Aminopeptidase C (Os06g0215300), Oryza sativa [Q0DDM2]

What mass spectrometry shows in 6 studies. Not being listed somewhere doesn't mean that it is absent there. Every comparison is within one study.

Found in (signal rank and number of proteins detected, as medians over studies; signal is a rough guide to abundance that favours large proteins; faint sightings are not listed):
• seed — no. 1600 of 6000 (1 study)
• seedling — no. 1400 of 4200 (1 study)
• shoot — no. 1500 of 4300 (1 study)
• shoot (Oryza sativa with Rhizoctonia solani) — no. 1500 of 4300 (1 study)
• cultured cells — no. 1000 of 1900 (1 study)
• leaf — no. 2200 of 7500 (3 studies, 1400 to 2600)